# Whole-cell proteome of an isoprenol-producing Pseudomonas putida KT2440 control strain (1 to 208 of 1880)

Protein was extracted from whole cells of the control strain in a CRISPR interference campaign to raise production of isoprenol, a precursor of a sustainable aviation fuel blendstock, in the soil bacterium Pseudomonas putida KT2440. Tryptic peptides were measured by label-free data-independent acquisition mass spectrometry.

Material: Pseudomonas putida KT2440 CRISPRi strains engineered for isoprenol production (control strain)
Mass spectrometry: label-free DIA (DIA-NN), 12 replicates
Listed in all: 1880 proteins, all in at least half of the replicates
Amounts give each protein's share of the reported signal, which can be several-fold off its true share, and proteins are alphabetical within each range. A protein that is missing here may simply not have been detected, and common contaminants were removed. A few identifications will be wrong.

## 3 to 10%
Elongation factor Tu-B (tufB) [Q88QN7]

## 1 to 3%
Chaperone protein DnaK (dnaK) [Q88DU2]
Elongation factor G 1 (fusA) [Q88QN8]
Chaperonin GroEL (groEL) [Q88N55]
30S ribosomal protein S1 (rpsA) [Q88M03]
Succinate--CoA ligase [ADP-forming] subunit beta (sucC) [Q88FB2]

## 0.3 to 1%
Pyruvate dehydrogenase E1 component (aceE) [Q88QZ5]
Acetyltransferase component of pyruvate dehydrogenase complex (aceF) [Q88QZ6]
Aconitate hydratase B (acnB) [Q88KF1]
Aldehyde dehydrogenase (aldB-II) [Q88JG9]
ATP synthase subunit alpha (atpA) [Q88BX2]
ATP synthase subunit beta (atpD) [Q88BX4]
Carbamoyl phosphate synthase large chain (carB) [Q88DU6]
Chaperone protein ClpB (clpB) [Q88Q71]
Flagellin (fliC) [Q88ES5]
Glyceraldehyde-3-phosphate dehydrogenase (gapB) [Q88KZ0]
Glutamine synthetase (glnA) [Q88CY3]
L-glutamate synthase(NADPH) alpha subunit (gltB) [Q88CV4]
Mannose/glucose ABC transporter, glucose-binding periplasmic protein (gtsA) [Q88P38]
Chaperone protein HtpG (htpG) [Q88FB9]
DNA binding regulator, beta subunit B (hupB) [Q88KI7]
Isocitrate dehydrogenase (idh) [Q88FS1]
Ketol-acid reductoisomerase (NADP(+)) (ilvC) [Q88DZ0]
Translation initiation factor IF-2 (infB) [Q88DV7]
2-isopropylmalate synthase (leuA) [Q88P28]
Dihydrolipoyl dehydrogenase (lpdG) [Q88FB1]
Malic enzyme B (maeB) [Q88CU5]
Outer membrane porin F (oprF) [Q88L46]
Major outer membrane lipoprotein (oprI) [Q88KG8]
Quinoprotein alcohol dehydrogenase PedE (pedE) [Q88JH5]
Polyribonucleotide nucleotidyltransferase (pnp) [Q88DW0]
Phosphoenolpyruvate synthase (ppsA) [Q88L53]
Phosphoribosylformylglycinamidine synthase (purL) [Q88P16]
Ribonuclease E (rne) [Q88LM4]
Large ribosomal subunit protein uL1 (rplA) [Q88QP4]
Large ribosomal subunit protein uL2 (rplB) [Q88QN2]
Large ribosomal subunit protein uL3 (rplC) [Q88QN5]
Large ribosomal subunit protein uL4 (rplD) [Q88QN4]
Large ribosomal subunit protein uL5 (rplE) [Q88QM3]
Large ribosomal subunit protein uL6 (rplF) [Q88QM0]
Large ribosomal subunit protein bL9 (rplI) [Q88DF1]
Large ribosomal subunit protein uL10 (rplJ) [Q88QP3]
Large ribosomal subunit protein bL12 (rplL) [P0A157]
Large ribosomal subunit protein uL15 (rplO) [Q88QL6]
Large ribosomal subunit protein uL16 (rplP) [Q88QM8]
Large ribosomal subunit protein bL21 (rplU) [Q88Q10]
Large ribosomal subunit protein bL25 (rplY) [Q88PX7]
DNA-directed RNA polymerase subunit alpha (rpoA) [Q88QL1]
DNA-directed RNA polymerase subunit beta (rpoB) [Q88QP2]
DNA-directed RNA polymerase subunit beta' (rpoC) [Q88QP1]
Small ribosomal subunit protein uS2 (rpsB) [Q88MI0]
Small ribosomal subunit protein uS3 (rpsC) [Q88QM9]
Small ribosomal subunit protein uS4 (rpsD) [Q88QL2]
Small ribosomal subunit protein uS5 (rpsE) [Q88QL8]
Small ribosomal subunit protein uS7 (rpsG) [Q88QN9]
Small ribosomal subunit protein uS8 (rpsH) [Q88QM1]
Small ribosomal subunit protein uS9 (rpsI) [Q88N96]
Small ribosomal subunit protein uS10 (rpsJ) [Q88QN6]
oxoglutarate dehydrogenase (succinyl-transferring) (sucA) [Q88FA9]
Dihydrolipoyllysine-residue succinyltransferase component of 2-oxoglutarate dehydrogenase complex (sucB) [Q88FB0]
Succinate--CoA ligase (sucD) [Q88FB3]
Trigger factor (tig) [Q88KJ1]
Alkyl hydroperoxide reductase C (tsaA) [Q88NW9]
Elongation factor Ts (tsf) [Q88MH9]
Large ribosomal subunit assembly factor BipA (typA) [Q88CY5]
Protein kinase (yeaG) [Q88QU0]

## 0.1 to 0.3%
Isocitrate lyase (aceA) [Q88FI0]
Acyl carrier protein (acpP) [Q88LL5]
Acetyl-coenzyme A synthetase 1 (acsA1) [Q88EH6]
Adenosylhomocysteinase (ahcY) [A0A140FWS3]
Alanine--tRNA ligase (alaS) [Q88EI8]
Aminotransferase (amaC) [Q88GX7]
Arginine deiminase (arcA) [Q88P52]
Ornithine carbamoyltransferase, catabolic (arcB) [Q88P53]
Argininosuccinate synthase (argG) [P59604]
Argininosuccinate lyase (argH) [P59618]
Arginine--tRNA ligase (argS) [Q88CU1]
Aspartate-semialdehyde dehydrogenase (asd) [Q88LE4]
Aspartate--tRNA(Asp/Asn) ligase (aspS) [Q88NJ4]
ATP synthase subunit b (atpF) [Q88BX0]
ATP synthase gamma chain (atpG) [Q88BX3]
Cold shock protein CapB (capB) [Q88NV5]
ATP-dependent Clp protease ATP-binding subunit ClpX (clpX) [Q88KI9]
Nucleic acid cold-shock chaperone (cspA-II) [Q88K29]
Sulphite reductase hemoprotein, beta subunit (cysI) [Q88KB9]
Sulfate adenylyltransferase subunit 1 (cysNC) [Q88NA8]
4-hydroxy-tetrahydrodipicolinate reductase (dapB) [Q88DU4]
ATP-dependent RNA helicase DeaD (deaD) [Q88LR1]
2-dehydro-3-deoxy-phosphogluconate aldolase (eda) [Q88P29]
Phosphogluconate dehydratase (edd) [Q88P43]
Elongation factor P (efp) [Q88LS0]
Enolase (eno) [Q88MF9]
Electron transfer flavoprotein subunit alpha (etfA) [Q88F97]
Electron transfer flavoprotein subunit beta (etfB) [Q88F96]
Energy-dependent translational throttle protein EttA (ettA) [Q88Q24]
3-oxoacyl-[acyl-carrier-protein] reductase (fabG) [Q88LL6]
Enoyl-[acyl-carrier-protein] reductase [NADH] (fabV) [Q88E33]
Fructose-1,6-bisphosphate aldolase (fba) [Q88D67]
Glyceraldehyde-3-phosphate dehydrogenase (gapA) [Q88P44]
NAD-specific glutamate dehydrogenase (gdhB) [Q88L55]
DNA-binding transcriptional regulator NtrC (glnG) [Q88CY1]
Activator of NRII(GlnL/NtrB) phosphatase (glnK) [Q88CE7]
Citrate synthase (gltA) [Q88FA4]
Glutamate / aspartate ABC transporter-periplasmic binding protein (gltI) [Q88NY2]
Serine hydroxymethyltransferase 2 (glyA2) [Q88Q27]
Glycine--tRNA ligase beta subunit (glyS) [Q88RR9]
GDP-mannose 4,6-dehydratase (gmd) [Q88LX8]
Co-chaperonin GroES (groES) [Q88N56]
Mannose/glucose ABC transporter-ATP binding subunit (gtsD) [Q88P35]
GMP synthase [glutamine-hydrolyzing] (guaA) [Q88P21]
Inosine-5'-monophosphate dehydrogenase (guaB) [Q88P22]
DNA gyrase subunit A (gyrA) [Q88M08]
Histidine--tRNA ligase (hisS) [Q88PJ6]
ATP-dependent protease ATPase subunit HslU (hslU) [Q88D27]
Small heat shock protein IbpA (ibpA) [Q88LF1]
Isoleucine--tRNA ligase (ileS) [Q88Q92]
Dihydroxy-acid dehydratase (ilvD) [Q88CQ2]
Branched-chain-amino-acid aminotransferase (ilvE) [Q88H54]
Acetolactate synthase (ilvI) [Q88DY8]
Translation initiation factor IF-3 (infC) [Q88K26]
Epimerase (kguE) [Q88HH8]
3-isopropylmalate dehydrogenase (leuB) [Q88LE5]
3-isopropylmalate dehydratase large subunit (leuC) [Q88LE8]
Leucine--tRNA ligase (leuS) [Q88DN1]
Lon protease (lon-II) [Q88KI8]
Lysine--tRNA ligase (lysS) [Q88MS3]
methylmalonate-semialdehyde dehydrogenase (CoA acylating) (mmsA-II) [Q88E01]
Probable malate:quinone oxidoreductase 1 (mqo1) [Q88PU7]
Cell shape-determining protein MreB (mreB) [Q88PB7]
UDP-N-acetylglucosamine 1-carboxyvinyltransferase (murA) [Q88P88]
Nucleoside diphosphate kinase (ndk) [Q88PK1]
Ribonucleoside-diphosphate reductase (nrdA) [Q88NM8]
NADH-quinone oxidoreductase subunit C/D (nuoC) [Q88FH5]
NADH-quinone oxidoreductase subunit G (nuoG) [Q88FH2]
Transcription termination/antitermination protein NusA (nusA) [Q88DV6]
Carbohydrate-selective porin (oprB-I) [Q88P34]
Basic-amino-acid specific porin OprD (oprD) [Q88NK1]
Outer-membrane porin E (oprE) [Q88R99]
Outer membrane protein H1 (oprH) [Q88NM2]
Outer-membrane porin D (oprQ) [Q88R66]
Peptidoglycan-associated lipoprotein (pal) [P0A138]
Probable cytosol aminopeptidase (pepA) [Q88P73]
6-phosphogluconolactonase (pgl) [Q88P30]
Phenylalanine--tRNA ligase beta subunit (pheT) [Q88K22]
Inorganic pyrophosphatase (ppa) [Q88QF6]
Peptidyl-prolyl cis-trans isomerase (ppiB) [Q88IU6]
endopeptidase La (PP_0680) [Q88Q18]
Fumarate hydratase class I (PP_0897) [Q88PF3]
Transcriptional regulator MvaT, P16 subunit (PP_1366) [Q88N50]
Glycosyl transferase (PP_1786) [Q88LZ0]
Saccharopine dehydrogenase (PP_2928) [Q88IS1]
Type VI secretion system effector, Hcp1 family (PP_3089) [Q88IB0]
Glyceraldehyde-3-phosphate dehydrogenase (PP_3443) [Q88HB7]
Aspartate kinase (PP_4473) [Q88EI9]
Tail-specific protease prc (prc) [Q88M55]
oligopeptidase A (prlC) [Q88RN3]
Proline--tRNA ligase (proS) [Q88NK2]
Ribose-phosphate pyrophosphokinase (prs) [Q88PX6]
Phosphonate dehydrogenase (ptxD) [Q88HI1]
Adenylosuccinate synthetase (purA) [Q88DD8]
Adenylosuccinate lyase (purB) [Q88FR7]
Bifunctional purine biosynthesis protein PurH (purH) [Q88DK3]
Pyruvate carboxylase subunit A (pycA) [Q88C36]
Pyruvate carboxylase subunit B (pycB) [Q88C37]
Pyruvate kinase (pykA) [Q88N54]
CTP synthase (pyrG) [Q88MG1]
Protein RecA (recA) [Q88ME4]
dTDP-4-dehydrorhamnose reductase (rfbD) [Q88LZ2]
Transcription termination factor Rho (rho) [Q88CG7]
6,7-dimethyl-8-ribityllumazine synthase (ribH) [Q88QH6]
Ribonuclease R (rnr) [Q88DE6]
Large ribosomal subunit protein uL11 (rplK) [Q88QP5]
Large ribosomal subunit protein uL13 (rplM) [Q88N97]
Large ribosomal subunit protein uL14 (rplN) [Q88QM5]
Large ribosomal subunit protein uL18 (rplR) [Q88QL9]
Large ribosomal subunit protein bL19 (rplS) [Q88MV3]
Large ribosomal subunit protein bL20 (rplT) [Q88K24]
Large ribosomal subunit protein uL22 (rplV) [Q88QN0]
Large ribosomal subunit protein uL23 (rplW) [Q88QN3]
Large ribosomal subunit protein uL24 (rplX) [Q88QM4]
Large ribosomal subunit protein bL27 (rpmA) [Q88Q09]
Large ribosomal subunit protein bL28 (rpmB) [Q88C99]
Large ribosomal subunit protein uL29 (rpmC) [Q88QM7]
RNA polymerase sigma factor RpoD (rpoD) [Q88QU7]
Small ribosomal subunit protein bS6 (rpsF) [Q88DE8]
Small ribosomal subunit protein uS11 (rpsK) [P59374]
Small ribosomal subunit protein uS12 (rpsL) [Q88QP0]
Small ribosomal subunit protein uS13 (rpsM) [Q88QL3]
Small ribosomal subunit protein uS14 (rpsN) [Q88QM2]
Small ribosomal subunit protein bS16 (rpsP) [Q88MV6]
Small ribosomal subunit protein uS17 (rpsQ) [Q88QM6]
Small ribosomal subunit protein bS18 (rpsR) [Q88DE9]
Small ribosomal subunit protein bS20 (rpsT) [Q88Q95]
Small ribosomal subunit protein bS21 (rpsU) [P0A165]
Succinate dehydrogenase flavoprotein subunit (sdhA) [Q88FA7]
Succinate dehydrogenase iron-sulfur subunit (sdhB) [Q88FA8]
Protein translocase subunit SecA (secA) [Q88N69]
Superoxide dismutase [Fe] (sodB) [Q88PD5]
Spermidine/putrescine ABC transporter-periplasmic subunit (spuD) [Q88CJ9]
Threonine synthase (thrC) [Q88MU7]
Threonine--tRNA ligase (thrS) [Q88K27]
Transketolase (tktA) [Q88D62]
Tryptophan synthase beta chain (trpB) [Q88RP6]
Elongation factor Tu-A (tufA) [Q88QP8]
Aminotransferase (tyrB) [Q88LG1]
Valine--tRNA ligase (valS) [Q88P76]
Amino-acid ABC transporter-binding protein YhdW (yhdW) [Q88NB5]
Glucose-6-phosphate 1-dehydrogenase (zwfA) [Q88P31]

Elongation factors Tu and G, the chaperones GroEL and DnaK, RNA polymerase, ATP synthase and ribosomal proteins lead the list, as expected for actively growing bacteria. TCA cycle and pyruvate dehydrogenase enzymes, flagellin and the porin OprF are also prominent. The periplasmic quinoprotein alcohol dehydrogenase PedE, which oxidizes alcohols, ranks among the top fifty.